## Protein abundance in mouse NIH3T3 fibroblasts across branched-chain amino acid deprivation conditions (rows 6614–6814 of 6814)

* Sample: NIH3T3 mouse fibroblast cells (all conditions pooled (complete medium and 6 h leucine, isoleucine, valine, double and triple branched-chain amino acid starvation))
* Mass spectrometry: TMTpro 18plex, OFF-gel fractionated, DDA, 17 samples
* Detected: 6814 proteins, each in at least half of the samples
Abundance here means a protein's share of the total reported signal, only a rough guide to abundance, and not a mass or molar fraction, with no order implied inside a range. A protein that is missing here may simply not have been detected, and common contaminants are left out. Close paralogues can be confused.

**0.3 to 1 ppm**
4933427D14Rik (RIKEN cDNA 4933427D14 gene) [A0A0R4J1C3]; 9930021J03Rik (RIKEN cDNA 9930021J03 gene) [H3BKP8]; A2ml1 (Alpha-2-macroglobulin-like protein 1) [Q3UU35]; Abca4 (Retinal-specific phospholipid-transporting ATPase ABCA4) [O35600]; Abca7 (ATP-binding cassette sub-family A member 7) [E9Q6G4]; Actn3 (Alpha-actinin-3) [O88990]; Ahdc1 (Transcription factor Gibbin) [Q6PAL7]; Alg12 (Dol-P-Man:Man(7)GlcNAc(2)-PP-Dol alpha-1,6-mannosyltransferase) [Q8VDB2]; Apbb1 (Amyloid beta precursor protein-binding family B member 1) [A0A087WR62].
Atl1 (Atlastin-1) [Q8BH66]; AW551984 (Expressed sequence AW551984) [Q8BGF0]; Bcdin3d (RNA 5'-monophosphate methyltransferase) [Q91YP1]; Bsn (Protein bassoon) [O88737]; Cblb (E3 ubiquitin-protein ligase CBL-B) [Q3TTA7]; Ccp110 (Centriolar coiled-coil protein of 110 kDa) [Q7TSH4]; Cct6b (T-complex protein 1 subunit zeta-2) [Q61390]; Cers4 (Ceramide synthase 4) [Q9D6J1]; Ckmt1 (Creatine kinase U-type, mitochondrial) [P30275].
Clcn6 (Chloride channel protein) [A2A7F6]; Col14a1 (Collagen alpha-1(XIV) chain) [F7D5Y4]; Coq10a (Coenzyme Q10A) [A0A1W2P7J1]; Coro6 (Coronin-6) [Q920M5]; Cr2 (Complement receptor type 2) [A0A0A6YWG3]; Cyfip2 (Cytoplasmic FMR1-interacting protein 2) [Q5SQX6]; Dcaf12 (DDB1- and CUL4-associated factor 12) [Q8BGZ3]; Dcx (Dcx protein) [Q6PGI2]; Ddc (Aromatic-L-amino-acid decarboxylase) [Q5SUV9].
Ddhd1 (Phospholipase DDHD1) [Q80YA3]; Def8 (Differentially expressed in FDCP 8) [Q99J78]; Dgka (Diacylglycerol kinase alpha) [O88673]; Dnah1 (Dynein axonemal heavy chain 1) [E9Q8T7]; Dnah7a (Dynein, axonemal, heavy chain 7A) [E9Q0T8]; Dock4 (Dedicator of cytokinesis protein 4) [P59764]; Dsel (Dermatan-sulfate epimerase-like protein) [Q0VBN2]; Dthd1 (Death domain-containing 1) [A0A571BG01]; Dusp6 (Dual specificity protein phosphatase 6) [Q9DBB1].
Efcab3 (EF-hand calcium-binding domain-containing protein 3) [B1ASN7]; Efcab7 (EF-hand calcium-binding domain-containing protein 7) [A2CEK1]; Eif1b (Eukaryotic translation initiation factor 1b) [Q9CXU9]; Eif2ak1 (Eukaryotic translation initiation factor 2-alpha kinase 1) [Q9Z2R9]; Elavl2 (ELAV-like protein) [B1AXZ5]; Eme1 (Structure-specific endonuclease subunit EME1) [Q8BJW7]; Ercc6 (DNA excision repair protein ERCC-6) [F8VPZ5]; Ezh1 ([histone H3]-lysine(27) N-trimethyltransferase) [A0A0R4J1C0]; Fam184b (Protein FAM184B) [Q0KK56].
Fbxw7 (F-box/WD repeat-containing protein 7) [Q8VBV4]; Fes (Tyrosine-protein kinase) [A0A0U1RPM2]; Flt1 (Vascular endothelial growth factor receptor 1) [P35969]; Frmpd3 (FERM and PDZ domain-containing 3) [A0A140LIW3]; Gbp3 (Guanylate-binding protein 3) [Q61107]; Gm45871 (Predicted gene 45871) [A0A1B0GRI9]; Gm5678 (Carbonyl reductase (NADPH)) [A0A1B0GRG8]; Gmcl1 (Germ cell-less protein-like 1) [Q920G9]; Gpi1 (Glucose-6-phosphate isomerase) [A0A0U1RQ18].
Gxylt2 (Glucoside xylosyltransferase 2) [Q810K9]; Heatr4 (HEAT repeat-containing 4) [E9Q357]; Herpud1 (Homocysteine-responsive endoplasmic reticulum-resident ubiquitin-like domain member 1 protein) [Q9JJK5]; Hhip (Hedgehog-interacting protein) [Q7TN16]; Hmgxb4 (HMG box domain-containing 4) [Q80Y32]; Ikzf5 (Zinc finger protein Pegasus) [D3YYG0]; Immp1l (Mitochondrial inner membrane protease subunit 1) [Q9CQU8]; Ing2 (Inhibitor of growth protein 2) [Q9ESK4]; Inpp5k (Inositol polyphosphate 5-phosphatase K) [Q8C5L6].
Iqsec2 (IQ motif and SEC7 domain-containing protein 2) [Q5DU25]; Kdm5b (Lysine-specific demethylase 5B) [Q80Y84]; Kif7 (Kinesin-like protein KIF7) [E9QMU1]; Klhdc8a (Kelch domain-containing protein 8A) [Q91XA8]; Lama4 (Laminin subunit alpha-4) [P97927]; Lats1 (Serine/threonine-protein kinase LATS1) [Q8BYR2]; Lcp1 (Plastin-2) [Q61233]; Ltbp2 (Latent-transforming growth factor beta-binding protein 2) [O08999]; Lyst (Lysosomal-trafficking regulator) [G5E8Q0].
Mapkbp1 (Mitogen-activated protein kinase-binding protein 1) [A0A0A0MQA2]; Marf1 (Meiosis regulator and mRNA stability factor 1) [Q8BJ34]; Mef2c (Myocyte-specific enhancer factor 2C) [A0A0G2JEC2]; Mfhas1 (Malignant fibrous histiocytoma-amplified sequence 1 homolog) [Q3V1N1]; Mtfr2 (Mitochondrial fission regulator 2) [Q8VED8]; Mthfsd (Methenyltetrahydrofolate synthase domain-containing protein) [A0A1D5RMI9]; Myh11 (Myosin-11) [A0A2R8VHF9]; Myo1a (Unconventional myosin-Ia) [O88329]; Narf (Nuclear prelamin A recognition factor) [Q9CYQ7].
Nat9 (Alpha/beta-tubulin-N-acetyltransferase 9) [Q3UG98]; Notch1 (Neurogenic locus notch homolog protein 1) [Q01705]; Ostm1 (Osteopetrosis-associated transmembrane protein 1) [Q8BGT0]; Pcdhga1 (Protocadherin gamma A1) [Q91XZ0]; Pdgfc (Platelet-derived growth factor C) [Q8CI19]; Pdk2 ([Pyruvate dehydrogenase (acetyl-transferring)] kinase isozyme 2, mitochondrial) [Q9JK42]; Per3 (Period circadian protein homolog 3) [O70361]; Pfkfb2 (6-phosphofructo-2-kinase/fructose-2, 6-bisphosphatase 2 variant 6) [B2Z894]; Pgam2 (Phosphoglycerate mutase 2) [O70250].
Phf12 (PHD finger protein 12) [Q5SPL2]; Pias2 (E3 SUMO-protein ligase PIAS2) [G3UWE3]; Pik3r6 (Phosphoinositide 3-kinase regulatory subunit 6) [Q3U6Q4]; Pip5k1b (Phosphatidylinositol 4-phosphate 5-kinase type-1 beta) [P70181]; Pkn3 (Serine/threonine-protein kinase N3) [Q8K045]; Plpp3 (Phospholipid phosphatase 3) [Q99JY8]; Plxna4 (Plexin-A4) [Q80UG2]; Ppp1r13b (Apoptosis-stimulating of p53 protein 1) [Q62415]; Ptov1 (Prostate tumor-overexpressed gene 1 protein homolog) [Q91VU8].
Ptp4a1 (Protein tyrosine phosphatase type IVA 1) [Q63739]; Ptprf (protein-tyrosine-phosphatase) [F6S1X8]; Rab25 (Ras-related protein Rab-25) [D3YYB3]; Rab30 (Ras-related protein Rab-30) [A0A140LHW9]; Retsat (All-trans-retinol 13,14-reductase) [H3BJ51]; Rfx3 (Transcription factor RFX3) [G5E890]; Rhoq (Rho-related GTP-binding protein RhoQ) [Q8R527]; Rnf169 (E3 ubiquitin-protein ligase RNF169) [E9Q7F2]; Rtn1 (Reticulon-1) [Q8K0T0].
S1pr4 (Sphingosine 1-phosphate receptor 4) [Q9Z0L1]; Senp5 (Sentrin-specific protease 5) [Q6NXL6]; Senp6 (Sentrin-specific protease 6) [H3BJS8]; Serpinb2 (Plasminogen activator inhibitor 2, macrophage) [P12388]; Sesn1 (Sestrin-1) [E9PXR3]; Sipa1l2 (Signal-induced proliferation-associated 1-like protein 2) [Q80TE4]; Slc25a28 (Mitoferrin-2) [Q8R0Z5]; Slc4a11 (Solute carrier family 4 member 11) [A2AJN7]; Slc66a3 (Solute carrier family 66 member 3) [Q8C6U2].
Smox (Spermine oxidase) [Q99K82]; Smyd4 (Protein-lysine N-methyltransferase SMYD4) [Q8BTK5]; Spata7 (Spermatogenesis-associated protein 7 homolog) [Q80VP2]; Spire2 (Protein spire homolog 2) [Q8K1S6]; Tbc1d22b (TBC1 domain family, member 22B) [Q80VE5]; Tead3 (Transcriptional enhancer factor TEF-5) [P70210]; Tep1 (Telomerase protein component 1) [P97499]; Tfeb (Transcription factor EB) [Q9R210]; Tmem175 (Endosomal/lysosomal proton channel TMEM175) [Q9CXY1].
Tomm40l (Mitochondrial import receptor subunit TOM40B) [D3YXS8]; Tor3a (Torsin-3A) [Q9ER38]; Trp53rka (non-specific serine/threonine protein kinase) [Q5U452]; Tsc22d2 (TSC22 domain family protein 2) [E9Q7M2]; Tulp4 (Tubby-related protein 4) [Q9JIL5]; Ubc (Polyubiquitin-C) [E9Q5F6]; Ubtd2 (Ubiquitin domain-containing protein 2) [Q6PGH0]; Unc119 (Protein unc-119 homolog A) [Q9Z2R6]; Usp37 (Ubiquitin carboxyl-terminal hydrolase 37) [Q8C0R0].
Usp6nl (USP6 N-terminal-like protein) [Q80XC3]; Ust (Uronyl 2-sulfotransferase) [Q8BUB6]; Vmn2r24 (Vomeronasal 2, receptor 24) [D3YUI0]; Wdfy2 (WD repeat and FYVE domain-containing protein 2) [Q8BUB4]; Zfp14 (Zinc finger protein 14) [P10755]; Zfp180 (Zinc finger protein 180) [Q6NZI9]; Zfp287 (Zinc finger protein 287) [Q5SVS9]; Zfp334 (Zinc finger protein 334) [A2A4U6]; Zfp384 (Zinc finger protein 384) [E9QAR6].
Zfpm2 (FOG-2S transcriptional co-factor) [A5HE91]; Zmiz2 (Zinc finger MIZ domain-containing protein 2) [Q8CIE2]; Znf507 (Zinc finger protein 507) [Q6ZPY5]; Znf511 (Zinc finger protein 511) [Q6P0X2].

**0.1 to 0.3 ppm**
9030025P20Rik (RIKEN cDNA 9030025P20 gene) [Q8C5D3]; Ago4 (Protein argonaute-4) [Q8CJF8]; Aldh1l1 (Cytosolic 10-formyltetrahydrofolate dehydrogenase) [Q8R0Y6]; Aox3 (Aldehyde oxidase 3) [G3X982]; Bdp1 (Transcription factor TFIIIB component B'' homolog) [Q571C7]; Ccdc126 (Coiled-coil domain-containing protein 126) [Q8BIS8]; Cfap99 (Cilia and flagella-associated protein 99) [A0A140LIX9]; Clk2 (Dual-specificity protein kinase CLK2) [E9Q5Y1]; Col4a5 (Col4a5 protein) [Q63ZW6]; Ctnna3 (Catenin alpha-3) [Q65CL1]; Cttnbp2 (Cortactin-binding protein 2) [B9EJA2]; Dchs2 (Dachsous cadherin-related 2) [A0A0A6YW72]; Enpp3 (Ectonucleotide pyrophosphatase/phosphodiesterase family member 3) [Q6DYE8]; Fam83h (Protein FAM83H) [A0A571BFA7]; Gm2381 (Predicted gene 2381) [G3UY53]; Hsf4 (Heat shock factor protein 4) [G3UX32]; Ina (Alpha-internexin) [P46660]; Itgb2 (Integrin beta) [Q542I8]; Katnal2 (Katanin p60 ATPase-containing subunit A-like 2) [D6RGM7]; Kdelr2 (ER lumen protein-retaining receptor 2) [Q9CQM2]; Kif18a (Kinesin-like protein KIF18A) [Q91WD7].
Kif9 (Kinesin-like protein) [Q3V3Y6]; Kmt2c ([histone H3]-lysine(4) N-methyltransferase) [F8WI37]; Kmt5b (Histone-lysine N-methyltransferase KMT5B) [Q3U8K7]; Loxl1 (Lysyl oxidase homolog) [A0A0R4J0Q4]; Mark4 (MAP/microtubule affinity-regulating kinase 4) [Q8CIP4]; Mitf (Microphthalmia-associated transcription factor) [Q08874]; Msln (Mesothelin) [A0A494B9A6]; Mthfd2l (Bifunctional methylenetetrahydrofolate dehydrogenase/cyclohydrolase 2, mitochondrial) [D3YZG8]; Nr2f6 (Nuclear receptor subfamily 2 group F member 6) [P43136]; Osmr (Oncostatin-M-specific receptor subunit beta) [O70458]; Prkab2 (5'-AMP-activated protein kinase subunit beta-2) [Q6PAM0]; Prkd2 (Serine/threonine-protein kinase D2) [Q8BZ03]; Rai1 (Retinoic acid-induced protein 1) [Q61818]; Rassf4 (Ras association domain-containing protein 4) [Q8CB96]; Rdh12 (Retinol dehydrogenase 12) [D3YY80]; Smc1b (Structural maintenance of chromosomes protein 1B) [Q920F6]; Snx29 (Sorting nexin-29) [Q9D3S3]; Spag17 (Sperm-associated antigen 17) [Q5S003]; Sytl1 (Synaptotagmin-like protein 1) [Q99N80]; Tprn (Taperin) [A2AI08]; Tsc22d3 (TSC22 domain family protein 3) [B1AVF2].
Tubb3 (Tubulin beta-3 chain) [Q9ERD7]; Ush2A (Usherin) [Q2QI47]; Xaf1 (XIAP-associated factor 1) [Q5NBU8]; Zfp820 (Zinc finger protein 820) [A0A3B2W7H5]; Znf142 (Zinc finger protein 142) [G5E869].

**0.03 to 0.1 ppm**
Cds1 (Phosphatidate cytidylyltransferase 1) [P98191]; Epha5 (receptor protein-tyrosine kinase) [E9PUP9]; Gstm6 (Glutathione S-transferase Mu 6) [O35660]; Nars (asparagine--tRNA ligase) [A0A494BAX5]; Slain1 (SLAIN motif-containing protein 1) [Q68FF7]; Zfp940 (Zinc finger protein 940) [Q8R2Q3].